Title: Polar metabolites in frozen embryonic (E14.5) versus adult male cerebrospinal fluid of CD-1 mice

Cerebrospinal fluid was drawn from the cisterna magna of adult male CD-1 mice, and from E14.5 embryos, pooling all embryos of one litter into each sample. All samples had been stored frozen before extraction. A targeted HILIC LC-MS panel of central carbon and related polar metabolites was then run on them. Embryonic CSF is produced by the developing choroid plexus and bathes a brain that is still undergoing neurogenesis, so its composition is expected to differ from that of the mature animal.

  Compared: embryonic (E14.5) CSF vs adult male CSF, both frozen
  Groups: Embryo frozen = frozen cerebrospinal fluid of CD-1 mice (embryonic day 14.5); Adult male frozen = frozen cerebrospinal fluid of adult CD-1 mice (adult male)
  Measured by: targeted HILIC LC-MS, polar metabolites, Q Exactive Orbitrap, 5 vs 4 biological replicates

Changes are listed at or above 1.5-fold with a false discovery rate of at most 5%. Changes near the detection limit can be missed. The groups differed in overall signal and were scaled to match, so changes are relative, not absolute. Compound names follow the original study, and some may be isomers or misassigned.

Of 94 compounds compared, 23 were higher and 17 lower in “Embryo frozen” than in “Adult male frozen”.

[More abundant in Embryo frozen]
Molecule,Fold change,Replicates agreeing
CAR 4:0,26-fold,5/5
CAR 3:0,21-fold,5/5
Pipecolic acid,20-fold,5/5
CAR 2:0,16-fold,5/5
Pantothenic acid,14-fold,5/5
Homocitrulline,11-fold,5/5
gamma-Glutamylalanine,8.9-fold,5/5
Carnitine,7.9-fold,5/5
UMP,6.7-fold,5/5
Ureidosuccinic acid,6-fold,5/5
4-Aminobenzoic acid,5.8-fold,5/5
Tryptophan,3.5-fold,5/5
Cystine,3.4-fold,5/5
Lysine,2.8-fold,5/5
S-Adenosylmethionine,2.3-fold,5/5
Methionine,2.2-fold,5/5
N-Acetylornithine,1.7-fold,5/5
3-Methyl-2-oxopentanoic acid,1.6-fold,5/5
Fumaric acid,1.6-fold,5/5
5'-Methylthioadenosine,1.6-fold,5/5
Homocysteine sulfinic acid,1.5-fold,5/5

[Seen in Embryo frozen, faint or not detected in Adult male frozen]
Compound,Replicates detected
Kynurenine,5/5
Hydroxyproline or 5-Aminolevulinic acid,5/5

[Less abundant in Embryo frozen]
Molecule,Fold change,Replicates agreeing
N-Acetylglutamine,33-fold,5/5
Phosphocreatine,23-fold,5/5
Argininosuccinic acid,15-fold,5/5
Nicotinamide,14-fold,5/5
Glutamine,7.7-fold,5/5
Mevalonic acid,7.6-fold,5/5
myo-Inositol,4.4-fold,5/5
Glucose 6-phosphate,4.2-fold,5/5
Glutathione disulfide,4-fold,5/5
Glycerol 3-phosphate,4-fold,5/5
3-Ureidopropionic acid,3.5-fold,5/5
N-Formylmethionine,2.6-fold,5/5
Creatine,2.2-fold,5/5
1-Methylnicotinamide,2-fold,5/5
Uridine,2-fold,5/5
Phosphoethanolamine,1.9-fold,5/5
N-alpha-Acetyllysine,1.8-fold,5/5

Free carnitine and the short-chain acylcarnitines (acetyl-, propionyl- and butyrylcarnitine) are all markedly higher in embryonic CSF, together with pipecolic acid and pantothenic acid. Phosphocreatine, creatine, N-acetylglutamine, argininosuccinic acid and glutamine are lower. Embryonic samples are litter pools of mixed sex compared against individual adult males, and small-volume embryonic CSF collections can carry some blood.